# Pseudomonas aeruginosa trpE – Anthranilate synthase component 1

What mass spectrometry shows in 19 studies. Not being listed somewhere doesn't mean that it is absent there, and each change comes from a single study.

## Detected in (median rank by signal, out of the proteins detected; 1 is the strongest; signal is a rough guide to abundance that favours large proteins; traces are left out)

* cultured cells (Pseudomonas aeruginosa with Pseudomonas phage WCHPA-P1) | rank 620 of 3400 (1 study)
* cultured cells (Pseudomonas aeruginosa with Pseudomonas phage phiKZ) | rank 660 of 3000 (2 studies, 510 to 810)
* cultured cells | rank 790 of 2700 (17 studies, middle half 540 to 960)
* intracellular in epithelial cells (Pseudomonas aeruginosa with Homo sapiens) | rank 1800 of 4200 (1 study)

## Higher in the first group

* nutrient-replete growth vs 48 h nitrogen starvation [Pseudomonas aeruginosa UCBPP-PA14 cells in MOPS minimal medium]: 2.2x (n=4)